Lrrk1 (Leucine-rich repeat serine/threonine-protein kinase 1), Mus musculus [Q3UHC2]

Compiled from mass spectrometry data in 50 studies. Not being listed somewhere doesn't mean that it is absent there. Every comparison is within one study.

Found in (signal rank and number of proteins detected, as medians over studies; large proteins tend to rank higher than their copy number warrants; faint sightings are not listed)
• cortical GFP-negative cells | no. 1000 of 3900 (2 studies, 170 to 1900)
• N9 microglia | no. 1600 of 6300 (1 study)
• NSC-34 cells | no. 1700 of 6300 (1 study)
• cortical astrocytes | no. 1900 of 6500 (1 study)
• natural killer cells | no. 1600 of 4600 (1 study)
• T-cell blasts | no. 1800 of 4100 (1 study)
• spinal cord macrophages | no. 2600 of 8400 (1 study)
• CD8+ T cells | no. 3200 of 7700 (3 studies, 1600 to 3400)
• blood myeloid cells | no. 2800 of 6000 (1 study)
• Hepa 1-6 cells | no. 3300 of 7800 (1 study)
• podocytes | no. 3300 of 7400 (1 study)
• ML-1 cells | no. 3300 of 7100 (1 study)
• LM3 cells | no. 3000 of 5800 (1 study)
• cytotoxic T cells | no. 3100 of 6300 (2 studies, 3000 to 3300)
• colon epithelial cells | no. 3100 of 6200 (2 studies, 3100 to 3200)
• B16-F10 cells | no. 3600 of 7400 (1 study)
• alveolar macrophages | no. 2700 of 4000 (1 study)
• activated B cells | no. 3900 of 7800 (2 studies, 3300 to 4500)
• B cells | no. 3900 of 6800 (2 studies, 3800 to 4000)
• Ba/F3 cells | no. 3300 of 4900 (1 study)
• bone marrow-derived macrophages | no. 4300 of 7800 (1 study)
• embryonic fibroblasts | no. 4200 of 7300 (4 studies, 3400 to 4800)
• lung | no. 4400 of 7900 (4 studies, 1300 to 4900)
• blood progenitor cells | no. 4600 of 8300 (1 study)
• bone marrow inflammatory monocytes | no. 4100 of 6700 (1 study)
• astrocytes | no. 4100 of 6200 (1 study)
• small cell lung cancer cells | no. 4000 of 5700 (1 study)
• lung fibroblasts | no. 4600 of 7100 (1 study)
• bone marrow | no. 4300 of 6200 (1 study)
• glomeruli | no. 5400 of 9700 (1 study)
• spleen | no. 4800 of 7600 (2 studies, 4500 to 5100)
• striatum | no. 5300 of 7800 (1 study)
• IMG microglial cells | no. 5600 of 8100 (1 study)

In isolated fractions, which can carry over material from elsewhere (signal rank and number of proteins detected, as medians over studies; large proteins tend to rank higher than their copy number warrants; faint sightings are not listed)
• heart, mitochondria | no. 420 of 2000 (1 study)

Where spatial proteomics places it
• cytoplasm | liver

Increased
• primary CD4+ T cells from mice transduced with an empty vector | CD3/CD28 activation for 48 h vs non-stimulated, empty vector | 2.2x (n=4)
• immortalized bone-marrow-derived macrophages from mice | extracellular lipid IVa vs extracellular Kdo2-lipid A (1 ng/mL, 24 h) | quantified only in Extracellular IVa (n=3)
• intestinal epithelial cells isolated from the colon of mice | wild-type Citrobacter rodentium infection vs uninfected | 1.6x (n=2)
• mouse kidney medullary (KM) cells | ethanol vs untreated, in Bbs4 knockout cells | quantified only in Bbs4 KO EtOH (n=3)
• mouse macrophages in culture | Neisseria OMVs (50 µg/mL, 24 h) vs PBS | 3x (n=3)
• spleen of C57BL/6J mice | 4 weeks vs 1 week of age | quantified only in 4 weeks (n=10)

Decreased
• primary B cells from mouse lymph nodes, activated in culture | LPS + IL-4 stimulation vs naive | 2.7x (n=3)
• primary B cells from mouse lymph nodes | activated vs naive | 6.9x (n=3)
• CD19+ B cells sorted from lymph nodes of adult C57BL/6 mice | LPS and IL-4 (24 h) vs naive | 1.9x (n=3)
• B cells purified from lymph nodes of adult C57BL/6 mice | anti-IgM (40 h) vs naive | 1.6x (n=3)

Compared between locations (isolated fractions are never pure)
• Mus musculus T-cell blasts | TIS vs parental cell lysate | 19x lower (n=3)
• Mus musculus T-cell blasts | TIS vs parental cell lysate | 94x lower (n=3)
• Mus musculus T-cell blasts | exosomes vs parental cell lysate | 4x lower (n=3)